## LOC100272911 – Heat shock 70 kDa protein 5, Zea mays

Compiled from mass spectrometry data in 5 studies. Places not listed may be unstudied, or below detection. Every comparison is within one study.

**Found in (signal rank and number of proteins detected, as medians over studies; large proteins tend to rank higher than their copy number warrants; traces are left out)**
- embryo	rank 120 of 1700 (1 study)
- callus	rank 210 of 1400 (1 study)
- root	rank 350 of 3100 (2 studies, 210 to 490)
- leaf	rank 450 of 1500 (3 studies, 220 to 650)

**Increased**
- PEG osmotic stress vs control in sensitive line [leaves of popcorn maize seedlings of the osmotic-sensitive inbred line 1877-3]: 2-fold (n=3)

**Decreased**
- callus induced from mature embryo (one month) vs mature embryo [callus induced in culture from mature zygotic embryos of maize Tuxpeño VS-535 vs mature zygotic embryos of maize Tuxpeño VS-535]: 1.5-fold (n=3)
- live vs autoclaved Andropogon inoculum, both under ambient moisture [roots of greenhouse-grown maize plants inoculated with Andropogon virginicus soil rhizobiota]: 11-fold (n=3)